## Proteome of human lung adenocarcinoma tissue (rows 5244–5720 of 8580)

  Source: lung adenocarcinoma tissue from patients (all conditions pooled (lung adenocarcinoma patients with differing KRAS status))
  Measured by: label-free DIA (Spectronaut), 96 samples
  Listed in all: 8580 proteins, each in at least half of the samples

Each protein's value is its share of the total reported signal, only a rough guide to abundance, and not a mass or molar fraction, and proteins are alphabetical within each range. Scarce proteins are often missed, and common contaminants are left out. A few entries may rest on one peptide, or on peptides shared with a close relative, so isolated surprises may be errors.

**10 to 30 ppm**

  ABCA1
  ABCB6
  ADAM15
  ADH6
  ADIPOQ
  AGAP3
  AGFG2
  AGPAT5
  AKTIP
  ALG8
  ALKBH4
  ANKRD13A
  ANKRD13D
  ANKRD28
  ANKRD54
  ANKS1A
  ANKZF1
  ANO6
  ANXA9
  AP3M2
  AP4M1
  AP4S1
  APAF1
  APBB2
  ARHGAP15
  ARHGAP30
  ARHGAP45
  ARHGEF10
  ARHGEF17
  ARMCX1
  ARMCX2
  ARSD
  ARV1
  ATE1
  ATG101
  ATG2B
  ATG5
  ATP9B
  ATPAF1
  ATXN2
  AVEN
  B4GALT7
  BAG5
  BCL3
  BECN1
  BMP3
  BNIP3
  BRAF
  BRAT1
  BRIX1
  BUD13
  BUD31
  C12orf4
  C12orf57
  C1orf122
  C1QTNF5
  C2orf49
  C4orf3
  C8orf33
  CA5B
  CALB1
  CAMP
  CANT1
  CARD11
  CASTOR1
  CCDC43
  CD200
  CD209
  CD3D
  CD3E
  CD5L
  CD84
  CDC16
  CDC23
  CDC42EP2
  CDC42EP4
  CDC42SE2
  CEP43
  CETN2
  CHCHD4
  CHCHD7
  CHI3L1
  CHMP2B
  CHMP7
  CHPT1
  CISD3
  CLMN
  CLN6
  CMSS1
  CMTM6
  COG4
  COMP
  COPZ2
  COQ8B
  COX19
  COX7B
  CPE
  CPN2
  CPSF4
  CRACR2A
  CRTC3
  CSNK1A1
  CWC27
  CYP1B1
  CYP4X1
  DCAF1
  DCAF11
  DCAF5
  DCP1A
  DDHD2
  DDX41
  DDX49
  DEGS1
  DENND1B
  DESI1
  DHRS13
  DHX29
  DIAPH2
  DICER1
  DIP2A
  DIPK2A
  DKK3
  DMAP1
  DMXL2
  DNAH9
  DNASE1L1
  DOK1
  DYM
  EBI3
  EFHD1
  EHBP1L1
  EIF1AD
  EIF2AK4
  EMC9
  EMILIN2
  ENPP3
  ERGIC3
  ERLIN1
  EVA1A
  EXOC6
  EXOG
  F10
  FAM118B
  FAM120B
  FAM120C
  FAM136A
  FAM174A
  FAM20B
  FAM98C
  FASTKD5
  FBXL15
  FBXO38
  FBXO4
  FDX2
  FGD3
  FGFR1OP2
  FNBP1L
  FOCAD
  FOLR2
  FRZB
  FYCO1
  GDPD3
  GDPGP1
  GET4
  GFER
  GMIP
  GNB1L
  GNPTG
  GOLGA5
  GPC1
  GPLD1
  GPSM3
  GRAMD1A
  GRID2
  GTF3C2
  GULP1
  H2AX
  HACD4
  HBQ1
  HDDC3
  HLA-E
  HPR
  HPS6
  HS2ST1
  HSD11B2
  HSD17B2
  HSP90AA4P
  HTRA3
  HYCC1
  ICA1
  ICAM3
  IDS
  IFIT5
  IGF2
  IGF2BP1
  IGKV1-8
  IGKV6D-21
  IGLV2-18
  IGSF8
  IK
  INPP5K
  INTS11
  INTS5
  IP6K1
  ISCU
  ITCH
  ITGA4
  ITGA7
  KCTD21
  KDM2A
  KIAA1191
  KIAA1671
  KLHL36
  LAD1
  LAGE3
  LAMA1
  LAT2
  LCK
  LDLR
  LEFTY1
  LEO1
  LMTK2
  LOX
  LPIN1
  LRATD2
  LRRC15
  LRWD1
  LYRM4
  LYSMD3
  MAF1
  MAP3K6
  MAP7
  MAPKAPK5
  MBLAC2
  MBP
  MDC1
  MED17
  METTL16
  MIA2
  MICALL1
  MICU2
  MISP3
  MITF
  MLLT1
  MPZL1
  MRAS
  MRPL15
  MRPL40
  MRPS15
  MRPS25
  MRPS30
  MRPS35
  MRTFB
  MSH3
  MSRB2
  MTFR1L
  MTHFR
  MTMR10
  MTR
  MXRA5
  N4BP1
  NAA16
  NBEAL2
  NCOR2
  NEGR1
  NFIC
  NIFK
  NME6
  NMRK1
  NMT2
  NOL11
  NPL
  NRP1
  NSA2
  NT5DC3
  NTHL1
  NUBPL
  OARD1
  ORMDL3
  OSBPL5
  OSBPL8
  OXSM
  PALM3
  PALMD
  PANK2
  PCMTD1
  PDE5A
  PDGFRB
  PDK2
  PDP1
  PEX1
  PFKFB3
  PGLYRP1
  PGPEP1
  PHF14
  PHF2
  PI15
  PI4KB
  PIGBOS1
  PIP4K2C
  PLA2G4C
  PLCB2
  PLD4
  PLEKHA7
  PLSCR4
  PLXNC1
  PM20D2
  PNMA2
  PNPLA8
  POLD4
  POLG
  POLG2
  POLR1D
  POLR3A
  POLR3C
  POMGNT1
  POP4
  PPFIA1
  PPP1R12B
  PPP1R12C
  PPP1R3D
  PPP3CA
  PRCC
  PRKAG2
  PRKCB
  PRKCZ
  PRMT2
  PSAT1
  PSME4
  PSMG3
  PTCD3
  PTGR2
  PTPN2
  PTPRM
  PTX3
  PWP1
  PWP2
  PYROXD2
  RAB2B
  RAB30
  RAC3
  RAE1
  RAP1GAP
  RBM26
  RBM7
  RBP7
  RDH12
  REEP3
  RFC3
  RGS14
  RGS3
  RHBDD2
  RIMOC1
  RNF220
  RPF2
  RPL37
  RTKN
  RTL8C
  RTN1
  RTN4IP1
  RXRB
  S100A12
  SAT2
  SBNO1
  SCARB1
  SCO2
  SCYL2
  SELENOO
  SEPTIN4
  SERF2
  SERPINA7
  SERPINB5
  SETD1A
  SFT2D2
  SFXN5
  SGSM3
  SH2D4A
  SHARPIN
  SLAMF1
  SLC11A1
  SLC12A7
  SLC1A4
  SLC25A16
  SLC38A10
  SLC4A1AP
  SMAP
  SMARCA1
  SMARCD3
  SMG1
  SMG8
  SMYD3
  SNX29
  SPINT2
  SRRM1
  STK17B
  STRBP
  SUGP1
  SYAP1
  SYNE1
  SYTL2
  TANC1
  TBX2
  TDRKH
  TERF2IP
  TFB1M
  TFIP11
  THBS4
  THEMIS
  THOC5
  THUMPD3
  TIMMDC1
  TMED8
  TMEM163
  TMEM168
  TMEM201
  TMEM209
  TMEM223
  TMEM231
  TMOD1
  TMPRSS6
  TMT1B
  TNS2
  TPBG
  TPK1
  TRAF6
  TRAPPC10
  TRMT1
  TRPM4
  TSPAN14
  TSPYL1
  TSSK6
  TTC39B
  TUBGCP4
  UACA
  UBA5
  UBAC2
  UBE2F
  UBE4B
  UBR5
  UCKL1
  UNC13B
  UQCC3
  UROS
  USF1
  USF2
  USP11
  USP19
  USP4
  USP40
  USP48
  VCAM1
  VILL
  VPS41
  VPS53
  VPS72
  WDR3
  WDR36
  WDR45
  WDR45B
  WDR55
  WIPI1
  WRAP73
  XAB2
  XPO4
  XPO5
  YAP1
  YPEL5
  ZAP70
  ZC3H7B
  ZDHHC13
  ZDHHC5
  ZFP36L1
  ZFP91
  ZFTRAF1
  ZFYVE26
  ZNF622
  ZSCAN18